**ERV1 (Mitochondrial FAD-linked sulfhydryl oxidase ERV1), Saccharomyces cerevisiae**

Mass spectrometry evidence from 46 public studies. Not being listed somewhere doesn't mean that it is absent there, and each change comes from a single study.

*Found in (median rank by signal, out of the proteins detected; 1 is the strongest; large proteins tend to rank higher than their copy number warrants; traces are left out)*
colonies: no. 1100 of 2500 (1 study)
cultured cells: no. 1600 of 3600 (40 studies, middle half 1300 to 2000)

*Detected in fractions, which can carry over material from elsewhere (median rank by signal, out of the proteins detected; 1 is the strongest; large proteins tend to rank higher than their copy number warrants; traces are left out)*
cultured cells, mitochondria: no. 530 of 2900 (4 studies, 400 to 850)
cultured cells, 3,000 g pellet: no. 1000 of 3900 (1 study)

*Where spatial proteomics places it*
mitochondrion: yeast cells

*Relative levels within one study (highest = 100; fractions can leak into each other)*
fractions of cultured cells: 3,000 g pellet 100, 1,000 g pellet 81, 6,000 g pellet 24, 12,000 g pellet 5, down to 24,000 g pellet 4

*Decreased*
Saccharomyces cerevisiae chemostat cultures at dilution rate 0.2 per hour | nitrogen limitation (C/N 30) vs carbon limitation | 1.7x (n=2)
Saccharomyces cerevisiae chemostat cultures at dilution rate 0.2 per hour | nitrogen limitation (C/N 50) vs carbon limitation | 2x (n=2)
Saccharomyces cerevisiae cells | 2 h recovery vs YPE growth, wild type | 1.5x (n=3)
Saccharomyces cerevisiae BY4741 yeast cells | spe1 deletion vs wild type, both under 6 h nitrogen starvation | 1.8x (n=4)
haploid Saccharomyces cerevisiae cells grown in SCD medium | prior heat shock vs no heat shock, 1 h glucose starvation with antimycin A | 1.6x (n=4)

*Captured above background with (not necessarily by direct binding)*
streptavidin pull-downs of biotinylated proteins from isolated mitochondria of Saccharomyces cerevisiae | intermembrane space APEX vs no APEX, wild type | 6.2x (n=4)